Mevalonate kinase (MVK) in Homo sapiens (entries 1 to 203 of 610)

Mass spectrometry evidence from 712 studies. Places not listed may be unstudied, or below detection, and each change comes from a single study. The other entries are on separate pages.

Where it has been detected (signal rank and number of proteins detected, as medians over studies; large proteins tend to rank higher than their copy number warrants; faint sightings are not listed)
cultured breast cell line	rank 680 of 6900 (1 study)
germinal vesicle oocytes	rank 850 of 6000 (1 study)
2-cell embryo	rank 880 of 6100 (1 study)
lentoid bodies	rank 1100 of 8700 (1 study)
T2 cells	rank 800 of 4700 (1 study)
COR-L24 cells	rank 1100 of 8500 (1 study)
organotypic epidermis	rank 990 of 6700 (1 study)
epidermis of skin equivalent	rank 740 of 3700 (1 study)
1321N1 cells	rank 1400 of 11000 (1 study)
liver spheroids	rank 880 of 3700 (2 studies, 720 to 1000)
iPSC-derived dopaminergic neurons	rank 1400 of 8800 (1 study)
intestinal organoid monolayers (Homo sapiens with microbial community)	rank 1200 of 6300 (1 study)
primary hepatocytes	rank 1100 of 4900 (3 studies, 800 to 1400)
nasal epithelium ALI culture (Homo sapiens with Severe acute respiratory syndrome coronavirus 2)	rank 1000 of 4300 (1 study)
skin-derived mast cells	rank 990 of 4100 (1 study)
cervical squamous cell carcinoma cells	rank 1200 of 6300 (1 study)
skin organoid epidermis	rank 1300 of 7100 (1 study)
hepatocyte spheroids	rank 900 of 3200 (3 studies, 730 to 1600)
telencephalic organoids	rank 1200 of 5900 (1 study)
adrenal medulla	rank 800 of 2400 (1 study)
SCC61 cells	rank 940 of 3300 (1 study)
nasal epithelium ALI culture	rank 1100 of 4300 (1 study)
limbal epithelial stem cells	rank 1100 of 4100 (1 study)
C3A cells	rank 990 of 3400 (1 study)
BT-474 cells	rank 1300 of 5800 (4 studies, 1000 to 2000)
liver	rank 1200 of 4700 (19 studies, middle half 1000 to 1400)
T47D cells	rank 1300 of 5700 (4 studies, 990 to 2800)
Panc 10.05 cells	rank 1300 of 5500 (1 study)
glioma stem cells	rank 1500 of 7000 (3 studies, 1500 to 2800)
skeletal muscle fibers	rank 1000 of 3200 (1 study)
skin fibroblasts	rank 1400 of 5700 (3 studies, 1000 to 1700)
hepatocytes	rank 1100 of 3500 (7 studies, 930 to 1600)
Huh7 cells (Homo sapiens with MERS coronavirus)	rank 1500 of 6900 (1 study)
HEK293T cells (Homo sapiens with Severe acute respiratory syndrome coronavirus 2)	rank 1400 of 5200 (1 study)
KM12L4a cells	rank 1400 of 5600 (1 study)
Huh7 cells	rank 1700 of 7900 (6 studies, 1300 to 2900)
oocytes	rank 860 of 1900 (1 study)
low-grade serous ovarian cancer cells	rank 1100 of 3400 (1 study)
iPSC-derived neuronal cells	rank 1700 of 7600 (1 study)
NB1 cells	rank 1800 of 8300 (2 studies, 1500 to 2200)
LM2 cells	rank 1700 of 7400 (1 study)
NCI-H660 cells	rank 1900 of 9500 (1 study)
HBEC3-KT cells	rank 1400 of 4600 (1 study)
cultured adipocytes	rank 1600 of 6000 (1 study)
Huh7 cells (Homo sapiens with SARS coronavirus)	rank 1600 of 6500 (1 study)
colorectal cancer organoids	rank 1600 of 6200 (3 studies, 1600 to 3200)
adipocytes	rank 1100 of 3000 (1 study)
bronchial epithelial cells (Homo sapiens with Severe acute respiratory syndrome-related coronavirus)	rank 1500 of 5400 (1 study)
blastocyst	rank 1600 of 5800 (1 study)
MelJuSo cells	rank 1700 of 6700 (1 study)
iPSC-derived astrocytes (Homo sapiens with JC polyomavirus)	rank 1800 of 7600 (1 study)
SK-BR-3 cells	rank 1600 of 5600 (3 studies, 1300 to 1700)
double-positive cells	rank 1600 of 5800 (1 study)
OKF6/TERT1 cells	rank 1400 of 4100 (1 study)
intestinal epithelial cell monolayers	rank 1600 of 5500 (1 study)
mammary epithelial and breast cancer cell lines	rank 1400 of 4300 (1 study)
sperm	rank 1500 of 4500 (6 studies, 1200 to 1700)
lens	rank 690 of 980 (1 study)
LNCaP AI cells	rank 1800 of 6700 (1 study)
metastatic pancreatic ductal adenocarcinoma tumor	rank 1900 of 7000 (1 study)
neurons	rank 1700 of 5800 (1 study)
Calu-3 cells (Homo sapiens with Severe acute respiratory syndrome coronavirus 2)	rank 2000 of 7400 (4 studies, 1100 to 2600)
bone marrow mesenchymal stem cells	rank 1900 of 7100 (1 study)
neuroepithelial stem cells	rank 1300 of 3200 (1 study)
H441 cells	rank 2000 of 7700 (2 studies, 1300 to 2800)
THP-1 macrophages (Homo sapiens with Vaccinia virus)	rank 2000 of 7200 (1 study)
MO3.13 cells	rank 970 of 1700 (1 study)
iPSC-derived neural cells	rank 2200 of 8300 (1 study)
bronchial epithelial cells (Homo sapiens with Severe acute respiratory syndrome coronavirus 2)	rank 1700 of 5400 (1 study)
testis	rank 1800 of 5700 (1 study)
LS174T cells	rank 1900 of 6000 (1 study)
bronchial epithelial cells	rank 1600 of 4600 (2 studies, 1600 to 1700)
retinal pigment epithelium	rank 2000 of 7100 (1 study)
Huh7 cells (Homo sapiens with Severe acute respiratory syndrome coronavirus 2)	rank 2100 of 7600 (1 study)
RT-112 cells	rank 1200 of 2600 (1 study)
GAMG cells	rank 2000 of 7000 (2 studies, 1900 to 2200)
AC16 cells	rank 2000 of 6500 (2 studies, 1700 to 2200)
KM12C cells	rank 2000 of 6800 (1 study)
urothelial cells	rank 2100 of 7500 (1 study)
RC-K8 cells	rank 2200 of 7800 (1 study)
N/TERT keratinocytes	rank 1700 of 4700 (1 study)
keratinocytes	rank 1600 of 4100 (6 studies, 910 to 3000)
SaOS-2 cells	rank 2100 of 7000 (1 study)
HepG2 cells	rank 2000 of 6400 (18 studies, middle half 1600 to 2500)
MCF7 and T47D cells	rank 2200 of 7400 (1 study)
mammary xenograft tumor (Homo sapiens with Mus musculus)	rank 2300 of 8100 (1 study)
MEL202 R625G-DEG cells	rank 2200 of 7900 (1 study)
iPSC-derived neurons	rank 2100 of 6800 (6 studies, 1400 to 4800)
JJN-3 cells	rank 2300 of 8400 (1 study)
Ewing sarcoma cells	rank 2200 of 7300 (1 study)
SNU-C5 cells (Homo sapiens with Escherichia coli)	rank 2400 of 9100 (1 study)
urothelial cells (Homo sapiens with BK polyomavirus)	rank 2200 of 7500 (1 study)
iPSC-derived midbrain dopaminergic neurons	rank 2100 of 6800 (2 studies, 1800 to 2500)
HT-29 cells	rank 2500 of 9100 (3 studies, 2400 to 2500)
cardiac microtissue	rank 1500 of 3300 (1 study)
iPSC-derived microglia	rank 2100 of 6500 (3 studies, 2000 to 2600)
induced neurons	rank 2000 of 5900 (5 studies, 1300 to 4800)
MCF10A cells	rank 2100 of 6300 (7 studies, 1200 to 3500)
osteoblasts	rank 2200 of 7100 (1 study)
colon organoids	rank 1800 of 4800 (2 studies, 1500 to 2200)
air-liquid interface bronchial epithelial cultures (Homo sapiens with Rhinovirus C)	rank 1200 of 1900 (1 study)
SK-HEP-1 cells	rank 1600 of 3600 (1 study)
DAOY cells	rank 2300 of 7000 (1 study)
SNU-C5 cells	rank 2400 of 8000 (1 study)
diffuse intrinsic pontine glioma cells	rank 1400 of 2600 (1 study)
fibroblasts (Homo sapiens with human cytomegalovirus)	rank 2200 of 6600 (1 study)
glioblastoma stem cells	rank 1600 of 3400 (1 study)
prostate cancer cells	rank 2700 of 9600 (1 study)
RCC4 cells	rank 2200 of 6300 (1 study)
patient-derived glioblastoma cells	rank 1800 of 4100 (1 study)
iPSC-derived cortical neurons	rank 2000 of 5500 (2 studies, 1300 to 2800)
A549-hACE2 cells	rank 2300 of 6700 (1 study)
THP-1 macrophages	rank 2100 of 5500 (3 studies, 1900 to 2500)
HFFF2 cells (Homo sapiens with Human betaherpesvirus 5)	rank 2300 of 6800 (1 study)
HFFF-TERT fibroblasts	rank 2300 of 6900 (2 studies, 1700 to 2900)
CD4+ CAR-T cells	rank 2000 of 5100 (1 study)
A549-hACE2 cells (Homo sapiens with Severe acute respiratory syndrome coronavirus 2)	rank 2300 of 6700 (1 study)
Huh-7 Lunet cells	rank 1500 of 2700 (1 study)
mesangial cells	rank 2400 of 6800 (1 study)
AsPC-1 cells	rank 2100 of 5300 (2 studies, 1900 to 2300)
UPMM3 cells	rank 1600 of 3200 (1 study)
HepAD38 cells	rank 1900 of 4400 (1 study)
microglia	rank 2500 of 7200 (1 study)
pancreatic β-like cell spheroids	rank 1400 of 2400 (1 study)
differentiated neural progenitor cells	rank 2200 of 5900 (1 study)
cholangiocytes	rank 2500 of 7500 (1 study)
MDA-MB-468 cells	rank 2200 of 5600 (3 studies, 2000 to 2300)
LS180 cells	rank 3100 of 11000 (1 study)
cytotrophoblast progenitor cells	rank 1600 of 2900 (1 study)
HGEK-16 gingival keratinocytes (Homo sapiens with Aggregatibacter aphrophilus)	rank 1700 of 3300 (1 study)
iPSC-derived macrophages	rank 2800 of 9100 (1 study)
stratum corneum	rank 1800 of 3500 (1 study)
liver sinusoidal endothelial cells	rank 2500 of 6800 (1 study)
HFFF-TERT fibroblasts (Homo sapiens with human cytomegalovirus)	rank 2300 of 5800 (1 study)
Ishikawa cells	rank 2200 of 5400 (2 studies, 1900 to 2400)
luminal progenitor cells	rank 2300 of 5800 (1 study)
HGEK-16 gingival keratinocytes (Homo sapiens with Aggregatibacter actinomycetemcomitans)	rank 1700 of 3300 (1 study)
LM3 cells	rank 2200 of 5300 (1 study)
kidney organoids	rank 1800 of 3500 (1 study)
HGEK-16 gingival keratinocytes	rank 1700 of 3100 (1 study)
osteosarcoma cells	rank 2500 of 7100 (1 study)
LX-2 cells	rank 2600 of 7300 (2 studies, 1100 to 4100)
HEK293 Flp-In cells	rank 2800 of 8400 (1 study)
HT-1080 cells	rank 2200 of 5000 (5 studies, 140 to 4500)
MCF-7 cells	rank 2300 of 5900 (23 studies, middle half 1900 to 3000)
embryoid bodies	rank 2100 of 4700 (1 study)
Caco-2 cells	rank 2100 of 4900 (4 studies, 1900 to 2700)
HaCaT cells	rank 2300 of 5800 (5 studies, 1500 to 3000)
HGEK-16 gingival keratinocytes (Homo sapiens with Aggregatibacter aphrophilus with Aggregatibacter actinomycetemcomitans)	rank 1800 of 3300 (1 study)
Calu-3 cells	rank 2700 of 7400 (2 studies, 2600 to 2800)
Hs 578T cells	rank 2300 of 5500 (1 study)
Merkel cell carcinoma xenograft tumor (Homo sapiens with Mus musculus)	rank 3200 of 11000 (1 study)
MRC-5 cells	rank 2400 of 5900 (1 study)
MRC-5 cells (Homo sapiens with Simian adenovirus Y25 with Severe acute respiratory syndrome coronavirus 2)	rank 2400 of 5900 (1 study)
cortical organoids	rank 2200 of 4900 (3 studies, 1500 to 3200)
BT40 cells	rank 2100 of 4600 (1 study)
HMy2.C1R cells	rank 2800 of 7700 (1 study)
NB4 cells	rank 2200 of 4900 (2 studies, 1300 to 3100)
kidney	rank 2100 of 4200 (4 studies, 1600 to 2200)
SCC13 cells	rank 2100 of 4400 (1 study)
MD55A3 cells	rank 2800 of 7700 (1 study)
gingival fibroblasts (Homo sapiens with Human alphaherpesvirus 1)	rank 2300 of 5200 (1 study)
WM239A cells	rank 2700 of 7200 (1 study)
kidney cortex	rank 2200 of 4600 (2 studies, 1700 to 2700)
HepaRG cells	rank 1600 of 2400 (1 study)
KM12SM cells	rank 2600 of 6700 (1 study)
CD8+ CAR-T cells	rank 2600 of 6400 (1 study)
DLD-1 cells	rank 2600 of 6600 (5 studies, 1900 to 3200)
HFFF2 cells	rank 2600 of 6700 (1 study)
teratoma	rank 1900 of 3400 (1 study)
MDA-MB-231-LM2 cells	rank 2400 of 5600 (1 study)
neural progenitor cells	rank 2800 of 7300 (3 studies, 1700 to 4200)
PNT1A cells	rank 2400 of 5300 (1 study)
SK-N-BE(2) cells	rank 2600 of 6600 (2 studies, 2300 to 3000)
1BR3-hTERT cells	rank 2800 of 7400 (1 study)
kidney tubulointerstitium	rank 2700 of 6800 (1 study)
cerebral organoids	rank 2600 of 6500 (6 studies, 1300 to 2900)
A549 cells (Homo sapiens with Severe acute respiratory syndrome coronavirus 2)	rank 2400 of 5200 (2 studies, 1800 to 3000)
SW1463 cells	rank 3100 of 8600 (1 study)
22Rv1 cells	rank 2500 of 6000 (5 studies, 1900 to 3500)
MDA-MB-231 cells	rank 2500 of 5700 (21 studies, middle half 2300 to 3200)
skeletal muscle myotubes	rank 2000 of 3600 (1 study)
VL-17A cells	rank 2600 of 6100 (1 study)
neural stem cells	rank 3100 of 8400 (2 studies, 3000 to 3100)
Caco-2 cells (Homo sapiens with Severe acute respiratory syndrome coronavirus 2)	rank 2400 of 5100 (4 studies, 2100 to 2700)
SW480 and SW620 cells	rank 2000 of 3700 (1 study)
T cells	rank 2200 of 4400 (1 study)
HFFF-TERT fibroblasts (Homo sapiens with Human betaherpesvirus 5)	rank 3000 of 7800 (1 study)
HFF-1 cells	rank 2700 of 6500 (2 studies, 2200 to 3200)
K029A cells	rank 2700 of 6600 (1 study)
A673 cells	rank 2600 of 5900 (2 studies, 1800 to 3400)
HFFF-TERT fibroblasts (Homo sapiens with Vaccinia virus)	rank 2800 of 6900 (2 studies, 2000 to 3600)
white matter	rank 2400 of 5200 (2 studies, 1800 to 3100)
brown adipocytes	rank 1900 of 3100 (1 study)
skin	rank 2200 of 4300 (4 studies, 1600 to 3200)
PC-3 cells	rank 2700 of 6400 (9 studies, middle half 2600 to 3000)
BEAS-2B cells	rank 2400 of 5100 (2 studies, 1700 to 3200)
SK-MEL-2 cells	rank 2800 of 6600 (1 study)
neutrophils	rank 2400 of 5000 (1 study)
293T cells (Homo sapiens with Severe acute respiratory syndrome coronavirus 2)	rank 3000 of 7600 (1 study)
granulosa cells	rank 2500 of 5200 (2 studies, 2200 to 2700)
SU-DIPGXIII cells	rank 1800 of 2600 (1 study)
renal proximal tubular epithelial cells (Homo sapiens with BK polyomavirus)	rank 3000 of 7500 (1 study)